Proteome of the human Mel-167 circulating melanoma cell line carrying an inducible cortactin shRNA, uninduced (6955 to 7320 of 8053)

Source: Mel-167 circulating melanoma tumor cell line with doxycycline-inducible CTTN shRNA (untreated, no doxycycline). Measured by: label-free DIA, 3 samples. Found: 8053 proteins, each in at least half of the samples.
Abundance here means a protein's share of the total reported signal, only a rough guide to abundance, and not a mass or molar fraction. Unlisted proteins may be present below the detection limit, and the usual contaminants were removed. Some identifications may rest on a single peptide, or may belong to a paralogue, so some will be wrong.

- CDC42EP4 Cdc42 effector protein 4 — 6.1 ppm
- CES3 Carboxylesterase 3 — 6.1 ppm
- S100PBP S100P-binding protein — 6.1 ppm
- LRP6 Low-density lipoprotein receptor-related protein 6 — 6.1 ppm
- STRADA STE20-related kinase adapter protein alpha — 6.1 ppm
- NEK1 Serine/threonine-protein kinase Nek1 — 6.1 ppm
- TESC Calcineurin B homologous protein 3 — 6.1 ppm
- BIN3 Bridging integrator 3 — 6.1 ppm
- RAD51 DNA repair protein RAD51 homolog 1 — 6.1 ppm
- BRCA1 Breast cancer type 1 susceptibility protein — 6.1 ppm
- ENPP1 Ectonucleotide pyrophosphatase/phosphodiesterase family member 1 — 6.1 ppm
- ETV5 ETS translocation variant 5 — 6 ppm
- NEK4 Serine/threonine-protein kinase Nek4 — 6 ppm
- SEC14L1 SEC14-like protein 1 — 6 ppm
- MIA2/CTAGE1 Melanoma inhibitory activity protein 2 — 6 ppm
- EML1 Echinoderm microtubule-associated protein-like 1 — 6 ppm
- TRIM9 E3 ubiquitin-protein ligase TRIM9 — 6 ppm
- ZCCHC7 Zinc finger CCHC domain-containing protein 7 — 6 ppm
- TANK TRAF family member-associated NF-kappa-B activator — 6 ppm
- APBB2 Amyloid beta precursor protein binding family B member 2 — 6 ppm
- RPL39/RPL39P5 Large ribosomal subunit protein eL39 — 6 ppm
- AMOTL2 Angiomotin-like protein 2 — 6 ppm
- STK38L Serine/threonine-protein kinase 38-like — 6 ppm
- COL12A1 Collagen alpha-1(XII) chain — 6 ppm
- MSMO1 Methylsterol monooxygenase 1 — 6 ppm
- AP4B1 AP-4 complex subunit beta-1 — 6 ppm
- KCNH4 Voltage-gated delayed rectifier potassium channel KCNH4 — 6 ppm
- ZNF511 Zinc finger protein 511 — 6 ppm
- C19orf25 UPF0449 protein C19orf25 — 6 ppm
- CSRP2 Cysteine and glycine-rich protein 2 — 6 ppm
- DMWD Dystrophia myotonica WD repeat-containing protein — 6 ppm
- PANX1 Pannexin-1 — 6 ppm
- MSL3 MSL complex subunit 3 — 5.9 ppm
- RECQL4 ATP-dependent DNA helicase Q4 — 5.9 ppm
- EEF1AKMT1 EEF1A lysine methyltransferase 1 — 5.9 ppm
- RNF10 E3 ubiquitin-protein ligase RNF10 — 5.9 ppm, found in 2 of 3
- AFMID Kynurenine formamidase — 5.9 ppm
- IGF2BP1 Insulin-like growth factor 2 mRNA-binding protein 1 — 5.9 ppm
- TMUB2 Transmembrane and ubiquitin-like domain-containing protein 2 — 5.9 ppm
- EPHX2 Bifunctional epoxide hydrolase 2 — 5.9 ppm
- PVR Poliovirus receptor — 5.9 ppm
- RUNX1 Runt-related transcription factor 1 — 5.9 ppm
- HLA-H Putative HLA class I histocompatibility antigen, alpha chain H — 5.9 ppm
- DNMT3B DNA (cytosine-5)-methyltransferase 3B — 5.9 ppm
- ZNF827 Zinc finger protein 827 — 5.9 ppm
- TTC31 Tetratricopeptide repeat protein 31 — 5.9 ppm
- NUDT14 Uridine diphosphate glucose pyrophosphatase NUDT14 — 5.9 ppm
- TMEM102 Transmembrane protein 102 — 5.9 ppm
- OSBPL7 Oxysterol-binding protein-related protein 7 — 5.9 ppm
- NUDT10 Diphosphoinositol polyphosphate phosphohydrolase 3-alpha — 5.9 ppm
- GEMIN8 Gem-associated protein 8 — 5.9 ppm
- GPRIN1 G protein-regulated inducer of neurite outgrowth 1 — 5.8 ppm
- SAC3D1 SAC3 domain-containing protein 1 — 5.8 ppm
- PSMB10 Proteasome subunit beta type-10 — 5.8 ppm
- MTHFSD Methenyltetrahydrofolate synthase domain-containing protein — 5.8 ppm
- CPNE2 Copine-2 — 5.8 ppm
- B4GALT6 Beta-1,4-galactosyltransferase 6 — 5.8 ppm, found in 2 of 3
- LRP12 Low-density lipoprotein receptor-related protein 12 — 5.8 ppm
- PUS3 tRNA pseudouridine(38/39) synthase — 5.8 ppm
- PARVA Alpha-parvin — 5.8 ppm
- KCTD15 BTB/POZ domain-containing protein KCTD15 — 5.8 ppm
- FZR1 Fizzy-related protein homolog — 5.8 ppm
- IFT43 Intraflagellar transport protein 43 homolog — 5.8 ppm
- ABCA5 Cholesterol transporter ABCA5 — 5.8 ppm
- SP110 Sp110 nuclear body protein — 5.8 ppm
- METTL8 tRNA N(3)-cytidine methyltransferase METTL8, mitochondrial — 5.8 ppm
- ATXN7 Ataxin-7 — 5.8 ppm
- BLTP3B Bridge-like lipid transfer protein family member 3B — 5.8 ppm
- TRIM62 E3 ubiquitin-protein ligase TRIM62 — 5.8 ppm
- BCL2L12 Bcl-2-like protein 12 — 5.8 ppm
- LAD1 Ladinin-1 — 5.8 ppm
- RYK Tyrosine-protein kinase RYK — 5.8 ppm
- CTU2 Cytoplasmic tRNA 2-thiolation protein 2 — 5.8 ppm
- SUMF1 Formylglycine-generating enzyme — 5.7 ppm
- STN1 CST complex subunit STN1 — 5.7 ppm
- TMEM143 Transmembrane protein 143 — 5.7 ppm
- ZNF48 Zinc finger protein 48 — 5.7 ppm
- BOD1 Biorientation of chromosomes in cell division protein 1 — 5.7 ppm
- TNRC18 Trinucleotide repeat-containing gene 18 protein — 5.7 ppm
- NRBF2 Nuclear receptor-binding factor 2 — 5.7 ppm
- MED26 Mediator of RNA polymerase II transcription subunit 26 — 5.7 ppm
- TRIM38 E3 ubiquitin-protein ligase TRIM38 — 5.7 ppm
- CREG1 Protein CREG1 — 5.7 ppm
- BBS1 BBSome complex member BBS1 — 5.7 ppm
- KLHL42 Kelch-like protein 42 — 5.7 ppm
- TM2D1 TM2 domain-containing protein 1 — 5.7 ppm, found in 2 of 3
- ABHD4 (Lyso)-N-acylphosphatidylethanolamine lipase — 5.7 ppm
- GGACT Gamma-glutamylaminecyclotransferase — 5.7 ppm
- WHAMM WASP homolog-associated protein with actin, membranes and microtubules — 5.7 ppm
- MBP Myelin basic protein — 5.7 ppm
- SH3RF1 E3 ubiquitin-protein ligase SH3RF1 — 5.7 ppm
- TCIRG1 V-type proton ATPase 116 kDa subunit a 3 — 5.7 ppm
- NAGPA N-acetylglucosamine-1-phosphodiester alpha-N-acetylglucosaminidase — 5.7 ppm
- SENP6 Sentrin-specific protease 6 — 5.7 ppm
- ZNF8 Zinc finger protein 8 — 5.7 ppm
- FANCG Fanconi anemia group G protein — 5.7 ppm
- MPHOSPH6 M-phase phosphoprotein 6 — 5.7 ppm
- HAUS7 HAUS augmin-like complex subunit 7 — 5.7 ppm
- CHCHD1 Small ribosomal subunit protein mS37 — 5.7 ppm
- ABCA2 ATP-binding cassette sub-family A member 2 — 5.7 ppm
- PHTF2 Protein PHTF2 — 5.6 ppm
- MTERF4 Transcription termination factor 4, mitochondrial — 5.6 ppm
- CENPM Centromere protein M — 5.6 ppm
- NBR1 Next to BRCA1 gene 1 protein — 5.6 ppm
- DDX12P/DDX11 Putative ATP-dependent DNA helicase DDX12 — 5.6 ppm
- CASP4 Caspase-4 — 5.6 ppm
- TM7SF3 Transmembrane 7 superfamily member 3 — 5.6 ppm
- ISCU Iron-sulfur cluster assembly enzyme ISCU — 5.6 ppm
- MACIR Macrophage immunometabolism regulator — 5.6 ppm, found in 2 of 3
- GTPBP3 5-taurinomethyluridine-[tRNA] synthase subunit GTPB3, mitochondrial — 5.6 ppm
- KCNQ5 Potassium voltage-gated channel subfamily KQT member 5 — 5.6 ppm
- ZCRB1 Zinc finger CCHC-type and RNA-binding motif-containing protein 1 — 5.6 ppm
- PPARGC1B Peroxisome proliferator-activated receptor gamma coactivator 1-beta — 5.6 ppm
- INSIG2 Insulin-induced gene 2 protein — 5.6 ppm, found in 2 of 3
- LRRC42 Leucine-rich repeat-containing protein 42 — 5.6 ppm
- GANC Neutral alpha-glucosidase C — 5.6 ppm
- PLEKHG3 Pleckstrin homology domain-containing family G member 3 — 5.6 ppm
- CCDC186 Coiled-coil domain-containing protein 186 — 5.6 ppm
- CDK2AP1 Cyclin-dependent kinase 2-associated protein 1 — 5.6 ppm
- IQSEC1 IQ motif and SEC7 domain-containing protein 1 — 5.6 ppm
- CNTROB Centrobin — 5.6 ppm
- SPPL3 Signal peptide peptidase-like 3 — 5.6 ppm
- UFSP1 Ufm1-specific protease 1 — 5.6 ppm
- SPP1 Osteopontin — 5.6 ppm
- CYP20A1 Cytochrome P450 20A1 — 5.6 ppm, found in 2 of 3
- CHMP5 Charged multivesicular body protein 5 — 5.6 ppm
- TBC1D16 TBC1 domain family member 16 — 5.6 ppm
- KLHL7 Kelch-like protein 7 — 5.5 ppm
- AKAP7 A-kinase anchor protein 7 isoform gamma — 5.5 ppm, found in 2 of 3
- FADD FAS-associated death domain protein — 5.5 ppm, found in 2 of 3
- THAP4 Peroxynitrite isomerase THAP4 — 5.5 ppm
- ZSCAN26 Zinc finger and SCAN domain-containing protein 26 — 5.5 ppm
- TDRD9 ATP-dependent RNA helicase TDRD9 — 5.5 ppm
- TCTN1 Tectonic-1 — 5.5 ppm
- KLF9 Krueppel-like factor 9 — 5.5 ppm
- KAZN Kazrin — 5.5 ppm
- POLR3H DNA-directed RNA polymerase III subunit RPC8 — 5.5 ppm
- POMT2 Protein O-mannosyl-transferase 2 — 5.5 ppm
- CAPN15 Calpain-15 — 5.5 ppm
- BLOC1S3 Biogenesis of lysosome-related organelles complex 1 subunit 3 — 5.5 ppm
- EBP 3-beta-hydroxysteroid-Delta(8),Delta(7)-isomerase — 5.5 ppm
- MKS1 Tectonic-like complex member MKS1 — 5.5 ppm
- ELK1 ETS domain-containing protein Elk-1 — 5.5 ppm
- MALSU1 Mitochondrial assembly of ribosomal large subunit protein 1 — 5.5 ppm
- BLOC1S6 Biogenesis of lysosome-related organelles complex 1 subunit 6 — 5.5 ppm, found in 2 of 3
- OSBPL5 Oxysterol-binding protein-related protein 5 — 5.5 ppm
- KDM4C Lysine-specific demethylase 4C — 5.5 ppm
- VASH1 Tubulinyl-Tyr carboxypeptidase 1 — 5.5 ppm
- GAS2L1 GAS2-like protein 1 — 5.5 ppm
- TRAF3IP1 TRAF3-interacting protein 1 — 5.5 ppm
- SOX9/SOX10 Transcription factor SOX-9 — 5.5 ppm
- ZNF524 Zinc finger protein 524 — 5.5 ppm, found in 2 of 3
- SP140L Nuclear body protein SP140-like protein — 5.5 ppm
- ATP8A1 Phospholipid-transporting ATPase IA — 5.5 ppm
- TIPIN TIMELESS-interacting protein — 5.4 ppm
- OSBPL10 Oxysterol-binding protein-related protein 10 — 5.4 ppm
- CPT1A Carnitine O-palmitoyltransferase 1, liver isoform — 5.4 ppm
- CBS Cystathionine beta-synthase — 5.4 ppm
- ABL1 Tyrosine-protein kinase ABL1 — 5.4 ppm
- ZFYVE21 Zinc finger FYVE domain-containing protein 21 — 5.4 ppm
- ERBB2 Receptor tyrosine-protein kinase erbB-2 — 5.4 ppm
- MBNL1 Muscleblind-like protein 1 — 5.4 ppm, found in 2 of 3
- RAB20 Ras-related protein Rab-20 — 5.4 ppm
- KLF3 Krueppel-like factor 3 — 5.4 ppm
- GPBP1L1 Vasculin-like protein 1 — 5.4 ppm
- MAPK9 Mitogen-activated protein kinase 9 — 5.4 ppm
- TBC1D8B TBC1 domain family member 8B — 5.4 ppm
- MAFG Transcription factor MafG — 5.4 ppm
- PIGW Glucosaminyl-phosphatidylinositol-acyltransferase PIGW — 5.4 ppm
- KIAA1549 UPF0606 protein KIAA1549 — 5.4 ppm
- DNAL4 Dynein axonemal light chain 4 — 5.4 ppm
- HOMEZ Homeobox and leucine zipper protein Homez — 5.4 ppm
- ETFRF1 Electron transfer flavoprotein regulatory factor 1 — 5.4 ppm, found in 2 of 3
- ZNF460 Zinc finger protein 460 — 5.4 ppm
- ZBTB33 Transcriptional regulator Kaiso — 5.4 ppm
- LIMD1 LIM domain-containing protein 1 — 5.4 ppm
- RELB Transcription factor RelB — 5.4 ppm
- USP37 Ubiquitin carboxyl-terminal hydrolase 37 — 5.4 ppm
- BCORL1 BCL-6 corepressor-like protein 1 — 5.4 ppm
- PIAS3 E3 SUMO-protein ligase PIAS3 — 5.4 ppm
- ANO4 Anoctamin-4 — 5.4 ppm
- ZNF697 Zinc finger protein 697 — 5.4 ppm
- BBS7 BBSome complex member BBS7 — 5.4 ppm
- MICALL2/MICALL1 MICAL-like protein 2 — 5.4 ppm
- PUS7L Pseudouridylate synthase PUS7L — 5.4 ppm
- CHST10 Carbohydrate sulfotransferase 10 — 5.3 ppm
- MFSD14B Hippocampus abundant transcript-like protein 1 — 5.3 ppm
- GCA Grancalcin — 5.3 ppm
- OXR1 Oxidation resistance protein 1 — 5.3 ppm
- ENOX2 Ecto-NOX disulfide-thiol exchanger 2 — 5.3 ppm
- UBXN2B UBX domain-containing protein 2B — 5.3 ppm
- ZBTB2 Zinc finger and BTB domain-containing protein 2 — 5.3 ppm
- TUSC1 Tumor suppressor candidate gene 1 protein — 5.3 ppm
- TRIAP1 TP53-regulated inhibitor of apoptosis 1 — 5.3 ppm, found in 2 of 3
- LMBRD1 Lysosomal cobalamin transport escort protein LMBD1 — 5.3 ppm
- R3HCC1L Coiled-coil domain-containing protein R3HCC1L — 5.3 ppm
- SLC25A20 Mitochondrial carnitine/acylcarnitine carrier protein — 5.3 ppm
- ASNSD1 Asparagine synthetase domain-containing protein 1 — 5.3 ppm
- HGSNAT Heparan-alpha-glucosaminide N-acetyltransferase — 5.3 ppm
- ZDHHC8 Palmitoyltransferase ZDHHC8 — 5.3 ppm
- ENGASE Cytosolic endo-beta-N-acetylglucosaminidase — 5.3 ppm
- SDC2 Syndecan-2 — 5.3 ppm
- CASP7 Caspase-7 — 5.2 ppm
- HIGD1A HIG1 domain family member 1A, mitochondrial — 5.2 ppm, found in 2 of 3
- NDFIP2 NEDD4 family-interacting protein 2 — 5.2 ppm, found in 2 of 3
- DNLZ DNL-type zinc finger protein — 5.2 ppm
- ADAT2 tRNA-specific adenosine deaminase 2 — 5.2 ppm
- RBM38 RNA-binding protein 38 — 5.2 ppm
- RLIM E3 ubiquitin-protein ligase RLIM — 5.2 ppm
- ATAD5 ATPase family AAA domain-containing protein 5 — 5.2 ppm
- MRPL30 Large ribosomal subunit protein uL30m — 5.2 ppm
- MAP3K5 Mitogen-activated protein kinase kinase kinase 5 — 5.2 ppm
- CCDC82 Coiled-coil domain-containing protein 82 — 5.2 ppm
- VANGL2 Vang-like protein 2 — 5.2 ppm
- CCDC77 Coiled-coil domain-containing protein 77 — 5.2 ppm
- ZHX3 Zinc fingers and homeoboxes protein 3 — 5.2 ppm
- GPR155 Lysosomal cholesterol signaling protein — 5.2 ppm
- TRAIP E3 ubiquitin-protein ligase TRAIP — 5.2 ppm
- MMP15 Matrix metalloproteinase-15 — 5.2 ppm
- CCDC102A Coiled-coil domain-containing protein 102A — 5.2 ppm, found in 2 of 3
- FAM204A Protein FAM204A — 5.2 ppm
- CEP20 Centrosomal protein 20 — 5.2 ppm
- THBS2 Thrombospondin-2 — 5.2 ppm
- TRIM44 Tripartite motif-containing protein 44 — 5.2 ppm
- PTGR2 Prostaglandin reductase 2 — 5.2 ppm
- MIER3 Mesoderm induction early response protein 3 — 5.1 ppm
- HDAC7 Histone deacetylase 7 — 5.1 ppm
- GYG2 Glycogenin-2 — 5.1 ppm, found in 2 of 3
- LIX1L LIX1-like protein — 5.1 ppm
- FAM222B Protein FAM222B — 5.1 ppm, found in 2 of 3
- UPF3A Regulator of nonsense transcripts 3A — 5.1 ppm
- FAM83D Protein FAM83D — 5.1 ppm
- ZNF134 Zinc finger protein 134 — 5.1 ppm
- GATAD1 GATA zinc finger domain-containing protein 1 — 5.1 ppm
- MED7 Mediator of RNA polymerase II transcription subunit 7 — 5.1 ppm
- RAB11B Ras-related protein Rab-11B — 5.1 ppm
- ERGIC2 Endoplasmic reticulum-Golgi intermediate compartment protein 2 — 5.1 ppm
- GAS8 Dynein regulatory complex subunit 4 — 5.1 ppm
- ACAD8 Isobutyryl-CoA dehydrogenase, mitochondrial — 5.1 ppm
- ZFP36L2 mRNA decay activator protein ZFP36L2 — 5.1 ppm
- CHM Rab proteins geranylgeranyltransferase component A 1 — 5.1 ppm
- SLC35D2 Nucleotide sugar transporter SLC35D2 — 5.1 ppm, found in 2 of 3
- SLC25A26 Mitochondrial S-adenosylmethionine carrier protein — 5.1 ppm
- CYB561D2 Transmembrane reductase CYB561D2 — 5.1 ppm
- NR4A1 Nuclear receptor subfamily 4immunitygroup A member 1 — 5.1 ppm
- ZNF330 Zinc finger protein 330 — 5.1 ppm
- LTBP3 Latent-transforming growth factor beta-binding protein 3 — 5.1 ppm
- TMEM138 Transmembrane protein 138 — 5.1 ppm, found in 2 of 3
- PTPRS Receptor-type tyrosine-protein phosphatase S — 5.1 ppm
- TGFBR3 Transforming growth factor beta receptor type 3 — 5.1 ppm
- RLIG1 RNA ligase 1 — 5.1 ppm
- CHMP4A Charged multivesicular body protein 4a — 5 ppm, found in 2 of 3
- DTX3 Probable E3 ubiquitin-protein ligase DTX3 — 5 ppm
- PIGQ Phosphatidylinositol N-acetylglucosaminyltransferase subunit Q — 5 ppm
- CCDC92 Coiled-coil domain-containing protein 92 — 5 ppm
- VPS9D1 VPS9 domain-containing protein 1 — 5 ppm
- MDM2 E3 ubiquitin-protein ligase Mdm2 — 5 ppm, found in 2 of 3
- ZNF566 Zinc finger protein 566 — 5 ppm, found in 2 of 3
- EMILIN1 EMILIN-1 — 5 ppm
- EEF1AKMT4 EEF1A lysine methyltransferase 4 — 5 ppm
- WEE1 Wee1-like protein kinase — 5 ppm, found in 2 of 3
- SAV1 Protein salvador homolog 1 — 5 ppm
- ZDHHC12 Palmitoyltransferase ZDHHC12 — 5 ppm
- RPP40 Ribonuclease P protein subunit p40 — 5 ppm
- FAM8A1 Protein FAM8A1 — 5 ppm
- HDAC8 Histone deacetylase 8 — 5 ppm
- PPP2R3C Serine/threonine-protein phosphatase 2A regulatory subunit B'' subunit gamma — 5 ppm
- TXNDC16 Thioredoxin domain-containing protein 16 — 5 ppm
- LTBR Tumor necrosis factor receptor superfamily member 3 — 5 ppm
- KATNIP Katanin-interacting protein — 5 ppm
- ADRA2A Alpha-2A adrenergic receptor — 5 ppm
- FBLIM1 Filamin-binding LIM protein 1 — 5 ppm
- CDCA4 Cell division cycle-associated protein 4 — 5 ppm
- DGKQ Diacylglycerol kinase theta — 5 ppm
- ESRRA Steroid hormone receptor ERR1 — 5 ppm
- CPLX1 Complexin-1 — 4.9 ppm
- OIP5 Protein Mis18-beta — 4.9 ppm
- SLC7A2 Cationic amino acid transporter 2 — 4.9 ppm
- ENSEMBL:ENSBTAP00000031360 — 4.9 ppm
- HES1 Transcription factor HES-1 — 4.9 ppm
- MLLT6 Protein AF-17 — 4.9 ppm
- GBP2 Guanylate-binding protein 2 — 4.9 ppm
- FEZ2 Fasciculation and elongation protein zeta-2 — 4.9 ppm
- RCAN3 Calcipressin-3 — 4.9 ppm
- ETS1 Protein C-ets-1 — 4.9 ppm
- CENPE Centromere-associated protein E — 4.9 ppm
- RAP2C Ras-related protein Rap-2c — 4.9 ppm
- SYVN1 E3 ubiquitin-protein ligase synoviolin — 4.9 ppm
- ZNF324 Zinc finger protein 324A — 4.9 ppm
- BCL9L B-cell CLL/lymphoma 9-like protein — 4.9 ppm
- STX2 Syntaxin-2 — 4.9 ppm
- FAM210A Protein FAM210A — 4.9 ppm
- PAIP2 Polyadenylate-binding protein-interacting protein 2 — 4.9 ppm, found in 2 of 3
- FAM193B Protein FAM193B — 4.9 ppm
- EPB41L5 Band 4.1-like protein 5 — 4.9 ppm
- WDR5B WD repeat-containing protein 5B — 4.9 ppm
- MR1 Major histocompatibility complex class I-related protein 1 — 4.9 ppm
- GNB5 Guanine nucleotide-binding protein subunit beta-5 — 4.9 ppm
- AZGP1 Zinc-alpha-2-glycoprotein — 4.9 ppm
- SLX4 Structure-specific endonuclease subunit SLX4 — 4.9 ppm
- FBXW8 F-box/WD repeat-containing protein 8 — 4.9 ppm
- CHST7 Carbohydrate sulfotransferase 7 — 4.8 ppm
- ZNF414 Zinc finger protein 414 — 4.8 ppm
- BAZ2B Bromodomain adjacent to zinc finger domain protein 2B — 4.8 ppm
- CLCA4 Calcium-activated chloride channel regulator 4 — 4.8 ppm
- NR2C1 Nuclear receptor subfamily 2 group C member 1 — 4.8 ppm
- NMRK1 Nicotinamide riboside kinase 1 — 4.8 ppm
- GAL3ST4 Galactose-3-O-sulfotransferase 4 — 4.8 ppm, found in 2 of 3
- MARCHF7 E3 ubiquitin-protein ligase MARCHF7 — 4.8 ppm
- HFE Hereditary hemochromatosis protein — 4.8 ppm
- TSPAN3 Tetraspanin-3 — 4.8 ppm, found in 2 of 3
- PCDHB5 Protocadherin beta-5 — 4.8 ppm
- ELOVL1 Very long chain fatty acid elongase 1 — 4.8 ppm
- CHST2 Carbohydrate sulfotransferase 2 — 4.8 ppm
- SOD3 Extracellular superoxide dismutase [Cu-Zn] — 4.8 ppm
- RHBDF2 Inactive rhomboid protein 2 — 4.8 ppm
- REST RE1-silencing transcription factor — 4.8 ppm, found in 2 of 3
- BET1 BET1 homolog — 4.8 ppm, found in 2 of 3
- EXOSC4 Exosome complex component RRP41 — 4.8 ppm
- FANCL E3 ubiquitin-protein ligase FANCL — 4.8 ppm, found in 2 of 3
- RBM18 Probable RNA-binding protein 18 — 4.7 ppm
- SNX25 Sorting nexin-25 — 4.7 ppm
- CHPF2 Chondroitin sulfate glucuronyltransferase — 4.7 ppm
- CLOCK Circadian locomoter output cycles protein kaput — 4.7 ppm
- SCO2 Protein SCO2 homolog, mitochondrial — 4.7 ppm
- TATDN2 3'-5' RNA nuclease TATDN2 — 4.7 ppm
- MB21D2 Nucleotidyltransferase MB21D2 — 4.7 ppm
- PRICKLE3 Prickle planar cell polarity protein 3 — 4.7 ppm
- ADCY2 Adenylate cyclase type 2 — 4.7 ppm
- PNMA8A Paraneoplastic antigen-like protein 8A — 4.7 ppm
- FBXW2 F-box/WD repeat-containing protein 2 — 4.7 ppm
- CD320 CD320 antigen — 4.7 ppm, found in 2 of 3
- CLIP2 CAP-Gly domain-containing linker protein 2 — 4.7 ppm
- SMIM7 Small integral membrane protein 7 — 4.7 ppm
- ZNF521 Zinc finger protein 521 — 4.7 ppm
- TRAF5 TNF receptor-associated factor 5 — 4.7 ppm
- PPP2R2D Serine/threonine-protein phosphatase 2A 55 kDa regulatory subunit B delta isoform — 4.7 ppm
- MAGI2 Membrane-associated guanylate kinase, WW and PDZ domain-containing protein 2 — 4.7 ppm
- MEX3A RNA-binding protein MEX3A — 4.7 ppm
- KREMEN2 Kremen protein 2 — 4.7 ppm, found in 2 of 3
- FSD1 Fibronectin type III and SPRY domain-containing protein 1 — 4.7 ppm
- TCEAL9 Transcription elongation factor A protein-like 9 — 4.7 ppm
- TSPAN6 Tetraspanin-6 — 4.7 ppm
- ELP5 Elongator complex protein 5 — 4.7 ppm
- ZBED6 Zinc finger BED domain-containing protein 6 — 4.7 ppm
- RNASE1 Ribonuclease pancreatic — 4.7 ppm, found in 2 of 3
- SMPD2 Sphingomyelin phosphodiesterase 2 — 4.7 ppm
- LAGE3 EKC/KEOPS complex subunit LAGE3 — 4.7 ppm
- USP46 Ubiquitin carboxyl-terminal hydrolase 46 — 4.7 ppm
- TRIM63 E3 ubiquitin-protein ligase TRIM63 — 4.7 ppm
- TRIM14 Tripartite motif-containing protein 14 — 4.7 ppm, found in 2 of 3
- EAF1 ELL-associated factor 1 — 4.7 ppm
- PCDHB6/PCDHB5 Protocadherin beta-6 — 4.7 ppm
- GALT Galactose-1-phosphate uridylyltransferase — 4.6 ppm
- SKA2 Spindle and kinetochore-associated protein 2 — 4.6 ppm, found in 2 of 3
- TMEM161A Transmembrane protein 161A — 4.6 ppm
- FHIP2B FHF complex subunit HOOK-interacting protein 2B — 4.6 ppm
- OTUD3 OTU domain-containing protein 3 — 4.6 ppm, found in 2 of 3
- VGLL4 Transcription cofactor vestigial-like protein 4 — 4.6 ppm
- TRAK2 Trafficking kinesin-binding protein 2 — 4.6 ppm
- NAT1 Arylamine N-acetyltransferase 1 — 4.6 ppm
- BBLN Bublin coiled-coil protein — 4.6 ppm
- MSI1 RNA-binding protein Musashi homolog 1 — 4.6 ppm
- ATP9A Probable phospholipid-transporting ATPase IIA — 4.6 ppm
- RGPD1/RGPD2 RANBP2-like and GRIP domain-containing protein 1 — 4.6 ppm, found in 2 of 3
- FERMT2 Fermitin family homolog 2 — 4.6 ppm